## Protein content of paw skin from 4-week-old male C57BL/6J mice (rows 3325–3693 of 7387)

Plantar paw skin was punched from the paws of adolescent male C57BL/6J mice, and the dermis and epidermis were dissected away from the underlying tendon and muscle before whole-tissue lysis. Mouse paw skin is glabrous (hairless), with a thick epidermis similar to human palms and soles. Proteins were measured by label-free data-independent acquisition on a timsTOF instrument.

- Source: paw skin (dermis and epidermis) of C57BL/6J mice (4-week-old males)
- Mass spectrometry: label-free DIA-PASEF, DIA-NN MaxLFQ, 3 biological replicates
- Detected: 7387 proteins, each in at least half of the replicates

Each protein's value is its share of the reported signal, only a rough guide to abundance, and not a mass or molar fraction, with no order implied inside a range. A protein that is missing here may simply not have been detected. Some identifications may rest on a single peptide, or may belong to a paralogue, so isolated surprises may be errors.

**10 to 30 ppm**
gene	protein name
Abcc1	Multidrug resistance-associated protein 1
Abcg2	Broad substrate specificity ATP-binding cassette transporter ABCG2
Abhd10	Palmitoyl-protein thioesterase ABHD10, mitochondrial
Abhd5	1-acylglycerol-3-phosphate O-acyltransferase ABHD5
Acbd5	Acyl-CoA-binding domain-containing protein 5
Acrbp	Acrosin-binding protein
Acss2	Acetyl-coenzyme A synthetase, cytoplasmic
Ahctf1	Protein ELYS
Akap2	
Akt1	RAC-alpha serine/threonine-protein kinase
Anks1a	Ankyrin repeat and SAM domain-containing protein 1A
Ap1s2	AP-1 complex subunit sigma-2
Aph1a	Gamma-secretase subunit APH-1A
Arfgap1	ADP-ribosylation factor GTPase-activating protein 1
Arhgef2	Rho guanine nucleotide exchange factor 2
Arhgef5	Rho guanine nucleotide exchange factor 5
Arid1a	AT-rich interactive domain-containing protein 1A
Ascc2	Activating signal cointegrator 1 complex subunit 2
Ascc3	Activating signal cointegrator 1 complex subunit 3
Aspscr1	Tether containing UBX domain for GLUT4
Asrgl1	Isoaspartyl peptidase/L-asparaginase
Atg5	Autophagy protein 5
Atp6v0a2	V-type proton ATPase 116 kDa subunit a 2
Atrx	Transcriptional regulator ATRX
Atxn2	Ataxin-2
Baiap2l1	BAR/IMD domain-containing adapter protein 2-like 1
Bcap29	B-cell receptor-associated protein 29
Bcl10	B-cell lymphoma/leukemia 10
Birc6	Dual E2 ubiquitin-conjugating enzyme/E3 ubiquitin-protein ligase BIRC6
Bnipl	Bcl-2/adenovirus E1B 19 kDa-interacting protein 2-like protein
Bpgm	Bisphosphoglycerate mutase
Bpifb9a	Vomeromodulin
Brd3/Brd4	Bromodomain-containing protein 3
Bud31	Protein BUD31 homolog
C1qtnf3	Complement C1q tumor necrosis factor-related protein 3
C9	Complement component C9
Cadm3	Cell adhesion molecule 3
Cadm4	Cell adhesion molecule 4
Carm1	Histone-arginine methyltransferase CARM1
Casp6	Caspase-6
Casz1	Zinc finger protein castor homolog 1
Cbr4	3-oxoacyl-[acyl-carrier-protein] reductase
Ccs	Copper chaperone for superoxide dismutase
Cd151	CD151 antigen
Cd81	CD81 antigen
Cd82	CD82 antigen
Cdc23	Cell division cycle protein 23 homolog
Cdc73	Parafibromin
Cdk1	Cyclin-dependent kinase 1
Cdk2	Cyclin-dependent kinase 2
Cert1	Ceramide transfer protein
Cfap20	Cilia- and flagella-associated protein 20
Cldnd1	Claudin domain-containing protein 1
Clptm1l	Lipid scramblase CLPTM1L
Cmtr1	Cap-specific mRNA (nucleoside-2'-O-)-methyltransferase 1
Cnih4	Protein cornichon homolog 4
Cnot6l	CCR4-NOT transcription complex subunit 6-like
Cobll1	Cordon-bleu protein-like 1
Cog3	Conserved oligomeric Golgi complex subunit 3
Cog4	Conserved oligomeric Golgi complex subunit 4
Cog8	Conserved oligomeric Golgi complex subunit 8
Col6a6	Collagen alpha-6(VI) chain
Commd3	COMM domain-containing protein 3
Cpb2	Carboxypeptidase B2
Cpm	Carboxypeptidase M
Cpn2	Carboxypeptidase N subunit 2
Cpsf3	Cleavage and polyadenylation specificity factor subunit 3
Crat	Carnitine O-acetyltransferase
Creb1	Cyclic AMP-responsive element-binding protein 1
Crnkl1	Crooked neck-like protein 1
Ctc1	CST complex subunit CTC1
Ctcf	Transcriptional repressor CTCF
Ctnnbip1	Beta-catenin-interacting protein 1
Cttnbp2nl	CTTNBP2 N-terminal-like protein
Cwc15	Spliceosome-associated protein CWC15 homolog
Cwc22	Pre-mRNA-splicing factor CWC22 homolog
Cxadr	Coxsackievirus and adenovirus receptor homolog
Cyp20a1	Cytochrome P450 20A1
Dap3	Small ribosomal subunit protein mS29
Dcaf1	DDB1- and CUL4-associated factor 1
Dcaf13	DDB1- and CUL4-associated factor 13
Dcaf7	DDB1- and CUL4-associated factor 7
Ddx3y	ATP-dependent RNA helicase DDX3Y
Ddx47	Probable ATP-dependent RNA helicase DDX47
Ddx50	ATP-dependent RNA helicase DDX50
Ddx58	
Derl2	Derlin-2
Diaph2	Protein diaphanous homolog 2
Dnajc24	DnaJ homolog subfamily C member 24
Dpp4	Dipeptidyl peptidase 4
Dsg2	Desmoglein-2
Dtd1	D-aminoacyl-tRNA deacylase 1
Dus3l	tRNA-dihydrouridine(47) synthase [NAD(P)(+)]-like
Ebna1bp2	Probable rRNA-processing protein EBP2
Eefsec	Selenocysteine-specific elongation factor
Efr3a	Protein EFR3 homolog A
Ei24	Etoposide-induced protein 2.4
Elac2	Zinc phosphodiesterase ELAC protein 2
Eloa	Elongin-A
Elp3	Elongator complex protein 3
Emb	Embigin
Emilin2	EMILIN-2
Eml3	Echinoderm microtubule-associated protein-like 3
Enpp3	Ectonucleotide pyrophosphatase/phosphodiesterase family member 3
Entpd5	Ectonucleoside triphosphate diphosphohydrolase 5
Epb41	Protein 4.1
Eps8	Epidermal growth factor receptor kinase substrate 8
Epx	Eosinophil peroxidase
Etv6	Transcription factor ETV6
Exoc6b	Exocyst complex component 6B
Exoc8	Exocyst complex component 8
F12	Coagulation factor XII
Fadd	FAS-associated death domain protein
Fads2b	Fatty acid desaturase 2-like protein FADS2B
Fam20b	Glycosaminoglycan xylosylkinase
Fcsk	L-fucose kinase
Fdxr	NADPH:adrenodoxin oxidoreductase, mitochondrial
Fgl2	Fibroleukin
Foxk1	Forkhead box protein K1
Frmd8	FERM domain-containing protein 8
Fyco1	FYVE and coiled-coil domain-containing protein 1
Gaa	Lysosomal alpha-glucosidase
Gdpd2	Glycerophosphoinositol inositolphosphodiesterase GDPD2
Gfpt1/Gfpt2	Glutamine--fructose-6-phosphate aminotransferase [isomerizing] 1
Ggcx	Vitamin K-dependent gamma-carboxylase
Gipc1	PDZ domain-containing protein GIPC1
Git2	ARF GTPase-activating protein GIT2
Gnao1	Guanine nucleotide-binding protein G(o) subunit alpha
Gnl2	Nucleolar GTP-binding protein 2
Gnl3	Guanine nucleotide-binding protein-like 3
Golga5	Golgin subfamily A member 5
Gpaa1	GPI-anchor transamidase component GPAA1
Gpr107	Protein GPR107
Gsta3	Glutathione S-transferase A3
Gtf2f1	General transcription factor IIF subunit 1
Hbb-b2	Hemoglobin subunit beta-2
Hexim1	Protein HEXIM1
Hgh1	Protein HGH1 homolog
Hsdl1	Inactive hydroxysteroid dehydrogenase-like protein 1
Hspbp1	Hsp70-binding protein 1
Iap	
Ifi204	Interferon-activable protein 204
Il36g	Interleukin-36 gamma
Imp4	U3 small nucleolar ribonucleoprotein protein IMP4
Inf2	Inverted formin-2
Ints11	Integrator complex subunit 11
IntS13	Integrator complex subunit 13
Irf3	Interferon regulatory factor 3
Isyna1	Inositol-3-phosphate synthase 1
Itfg1	T-cell immunomodulatory protein
Itgb5	Integrin beta-5
Itpkc	Inositol-trisphosphate 3-kinase C
Itsn1/Itsn2	Intersectin-1
Itsn2	Intersectin-2
Ivns1abp	Influenza virus NS1A-binding protein homolog
Iws1	Protein IWS1 homolog
Kctd15	BTB/POZ domain-containing protein KCTD15
Kif13a/Kif16b/Kif1c	Kinesin-like protein KIF13A
Kif14	Kinesin-like protein KIF14
Kif2a	Kinesin-like protein KIF2A
Klf3	Krueppel-like factor 3
Kpna6	Importin subunit alpha-7
Krr1	KRR1 small subunit processome component homolog
L3hypdh	Trans-L-3-hydroxyproline dehydratase
Lactb2	Endoribonuclease LACTB2
Ldlr	Low-density lipoprotein receptor
Lemd3	Inner nuclear membrane protein Man1
Lgals9	Galectin-9
Lrch1	Leucine-rich repeat and calponin homology domain-containing protein 1
Lrrc57	Leucine-rich repeat-containing protein 57
Lsamp	Limbic system-associated membrane protein
Ltf	Lactotransferrin
Lyar	Cell growth-regulating nucleolar protein
Lypla2	Acyl-protein thioesterase 2
Mak16	Protein MAK16 homolog
Man2c1	Alpha-mannosidase 2C1
Manf	Mesencephalic astrocyte-derived neurotrophic factor
Map1s	Microtubule-associated protein 1S
Mapk7	Mitogen-activated protein kinase 7
Mapk8/Mapk9	Mitogen-activated protein kinase 8
Me2	NAD-dependent malic enzyme, mitochondrial
Micall1	MICAL-like protein 1
Mmp14	Matrix metalloproteinase-14
Mms19	MMS19 nucleotide excision repair protein homolog
Mpzl2	Myelin protein zero-like protein 2
Mrpl24	Large ribosomal subunit protein uL24m
Mrpl28	Large ribosomal subunit protein bL28m
Mrpl44	Large ribosomal subunit protein mL44
Mrpl47	Large ribosomal subunit protein uL29m
Mrps10	Small ribosomal subunit protein uS10m
Mrps30	Large ribosomal subunit protein mL65
Mrps35	Small ribosomal subunit protein mS35
Msrb3	Methionine-R-sulfoxide reductase B3, mitochondrial
Mtmr6	Phosphatidylinositol-3,5-bisphosphate 3-phosphatase MTMR6
Mtnd1	NADH-ubiquinone oxidoreductase chain 1
Mtor	Serine/threonine-protein kinase mTOR
Mycbp2	E3 ubiquitin-protein ligase MYCBP2
Myd88	Myeloid differentiation primary response protein MyD88
Myo1f	Unconventional myosin-If
Nacc1	Nucleus accumbens-associated protein 1
Ncam1	Neural cell adhesion molecule 1
Nck1	SH2/SH3 adapter protein Nck1
Ndufa7	NADH dehydrogenase [ubiquinone] 1 alpha subcomplex subunit 7
Ndufb7	NADH dehydrogenase [ubiquinone] 1 beta subcomplex subunit 7
Necap1	Adaptin ear-binding coat-associated protein 1
Nek9	Serine/threonine-protein kinase Nek9
Nelfb	Negative elongation factor B
Nexn	Nexilin
Nip7	60S ribosome subunit biogenesis protein NIP7 homolog
Nipbl	Nipped-B-like protein
Nkrf	NF-kappa-B-repressing factor
Nol11	Nucleolar protein 11
Npl	N-acetylneuraminate lyase
Nudt16l1	Tudor-interacting repair regulator protein
Nup35	Nucleoporin NUP35
Nup37	Nucleoporin Nup37
Nup62	Nuclear pore glycoprotein p62
Olfml2b	Olfactomedin-like protein 2B
Opa3	Optic atrophy 3 protein homolog
Os9	Protein OS-9
Osbpl9	Oxysterol-binding protein-related protein 9
Otud4	OTU domain-containing protein 4
Oxa1l	Mitochondrial inner membrane protein OXA1L
P3h3	Prolyl 3-hydroxylase 3
Pacsin3	Protein kinase C and casein kinase II substrate protein 3
Paf1	RNA polymerase II-associated factor 1 homolog
Parn	Poly(A)-specific ribonuclease PARN
Parp4	Protein mono-ADP-ribosyltransferase PARP4
Pcid2	PCI domain-containing protein 2
Pcm1	Pericentriolar material 1 protein
Pdlim3	PDZ and LIM domain protein 3
Pecr	Peroxisomal trans-2-enoyl-CoA reductase
Phldb1	Pleckstrin homology-like domain family B member 1
Pi16	Peptidase inhibitor 16
Pi4k2a	Phosphatidylinositol 4-kinase type 2-alpha
Pigu	GPI-anchor transamidase component PIGU
Pik3c3	Phosphatidylinositol 3-kinase catalytic subunit type 3
Pkn2	Serine/threonine-protein kinase N2
Pla2g4f	Cytosolic phospholipase A2 zeta
Plbd2	Putative phospholipase B-like 2
Plekhn1	Probable pleckstrin homology domain-containing family N member 1
Pml	Protein PML
Pofut2	GDP-fucose protein O-fucosyltransferase 2
Pon1	Serum paraoxonase/arylesterase 1
Ppcs	Phosphopantothenate--cysteine ligase
Ppef2	Serine/threonine-protein phosphatase with EF-hands 2
Ppp4r1	Serine/threonine-protein phosphatase 4 regulatory subunit 1
Ppp4r2	Serine/threonine-protein phosphatase 4 regulatory subunit 2
Ppwd1	Peptidylprolyl isomerase domain and WD repeat-containing protein 1
Preb	Guanine nucleotide-exchange factor SEC12
Prkci	Protein kinase C iota type
Prnp	Major prion protein
Prpf38b	Pre-mRNA-splicing factor 38B
Prpf4	U4/U6 small nuclear ribonucleoprotein Prp4
Prpf4b	
Prune1	Exopolyphosphatase PRUNE1
Psmf1	Proteasome inhibitor PI31 subunit
Psmg2	Proteasome assembly chaperone 2
Ptges2	Prostaglandin E synthase 2
Ptp4a2	Protein tyrosine phosphatase type IVA 2
Pum2	Pumilio homolog 2
Pus10	tRNA pseudouridine synthase Pus10
Pxn	Paxillin
Qtrt1	Queuine tRNA-ribosyltransferase catalytic subunit 1
Rab27a/Rab27b	Ras-related protein Rab-27A
Rab32	Ras-related protein Rab-32
Rab34	Ras-related protein Rab-34
Rad50	DNA repair protein RAD50
Rap2b	Ras-related protein Rap-2b
Raver1	Ribonucleoprotein PTB-binding 1
Rbm10	
Rbm27	RNA-binding protein 27
Rcor1	REST corepressor 1
Rfc4	Replication factor C subunit 4
Rilp	Rab-interacting lysosomal protein
Rmdn1	Regulator of microtubule dynamics protein 1
Rmdn3	Regulator of microtubule dynamics protein 3
Rnf40	E3 ubiquitin-protein ligase BRE1B
Rpf2	Ribosome production factor 2 homolog
Rpl7l1	Large ribosomal subunit protein uL30-like 1
Rrp8	Ribosomal RNA-processing protein 8
Rrp9	U3 small nucleolar RNA-interacting protein 2
Rtf1	RNA polymerase-associated protein RTF1 homolog
Rufy3	Protein RUFY3
Sap130	Histone deacetylase complex subunit SAP130
Scara5	Scavenger receptor class A member 5
Scyl2	SCY1-like protein 2
Sdc4	Syndecan-4
Sec14l1	SEC14-like protein 1
Sel1l	Protein sel-1 homolog 1
Selenop	Selenoprotein P
Sh3bp5l	SH3 domain-binding protein 5-like
Skt	Sickle tail protein
Slc1a5	Neutral amino acid transporter B(0)
Slc25a22	Mitochondrial glutamate carrier 1
Slc25a35	Solute carrier family 25 member 35
Slc5a1	Sodium/glucose cotransporter 1
Slc7a1	High affinity cationic amino acid transporter 1
Smc4	Structural maintenance of chromosomes protein 4
Smndc1	Survival of motor neuron-related-splicing factor 30
Smpd4	Sphingomyelin phosphodiesterase 4
Snx18	Sorting nexin-18
Snx7	Sorting nexin-7
Spag7	Sperm-associated antigen 7
Spart	Spartin
Sphk1	Sphingosine kinase 1
Spint1	Kunitz-type protease inhibitor 1
Sppl2a	Signal peptide peptidase-like 2A
Srp9	Signal recognition particle 9 kDa protein
Ssh3	Protein phosphatase Slingshot homolog 3
Stap2	Signal-transducing adaptor protein 2
Stk38l	Serine/threonine-protein kinase 38-like
Stk39	STE20/SPS1-related proline-alanine-rich protein kinase
Stk4	Serine/threonine-protein kinase 4
Stx17	Syntaxin-17
Stxbp1	Syntaxin-binding protein 1
Stxbp6	Syntaxin-binding protein 6
Supt4h1a/Supt4h1b	Transcription elongation factor SPT4-A
Supt6h	Transcription elongation factor SPT6
Svil	Supervillin
Tars2	Threonine--tRNA ligase, mitochondrial
Tax1bp1	Tax1-binding protein 1 homolog
Tbc1d22a	TBC1 domain family member 22A
Tbce	Tubulin-specific chaperone E
Tdg	G/T mismatch-specific thymine DNA glycosylase
Tjp3	Tight junction protein ZO-3
Tle3	Transducin-like enhancer protein 3
Tmem115	Transmembrane protein 115
Tmlhe	Trimethyllysine dioxygenase, mitochondrial
Toe1	Target of EGR1 protein 1
Tom1l1	TOM1-like protein 1
Tprg1l	Tumor protein p63-regulated gene 1-like protein
Trabd	TraB domain-containing protein
Tram1	Translocating chain-associated membrane protein 1
Trappc12	Trafficking protein particle complex subunit 12
Trappc13	Trafficking protein particle complex subunit 13
Trappc4	Trafficking protein particle complex subunit 4
Trim25	E3 ubiquitin/ISG15 ligase TRIM25
Triobp	TRIO and F-actin-binding protein
Trir	Telomerase RNA component interacting RNase
Ttc1	Tetratricopeptide repeat protein 1
Ttn	Titin
Ttpal	Alpha-tocopherol transfer protein-like
Tubg1	Tubulin gamma-1 chain
Tusc3	Dolichyl-diphosphooligosaccharide--protein glycosyltransferase subunit TUSC3
Twnk	Twinkle mtDNA helicase
Ubl4a	Ubiquitin-like protein 4A
Ufm1	Ubiquitin-fold modifier 1
Use1	Vesicle transport protein USE1
Usp47	Ubiquitin carboxyl-terminal hydrolase 47
Vipas39	Spermatogenesis-defective protein 39 homolog
Vma21	Vacuolar ATPase assembly integral membrane protein Vma21
Vmp1	Vacuole membrane protein 1
Vps33a	Vacuolar protein sorting-associated protein 33A
Vps35l	VPS35 endosomal protein-sorting factor-like
Vwf	von Willebrand factor
Washc5	WASH complex subunit 5
Wdr11	WD repeat-containing protein 11
Wdr33	pre-mRNA 3' end processing protein WDR33
Xab2	Pre-mRNA-splicing factor SYF1
Xrcc1	DNA repair protein XRCC1
Yap1	Transcriptional coactivator YAP1
Ylpm1	YLP motif-containing protein 1
Ythdf2	YTH domain-containing family protein 2
Zc3h11a	Zinc finger CCCH domain-containing protein 11A
Znf516	Zinc finger protein 516
Znf706	Zinc finger protein 706
Zswim8	Zinc finger SWIM domain-containing protein 8
Zw10	Centromere/kinetochore protein zw10 homolog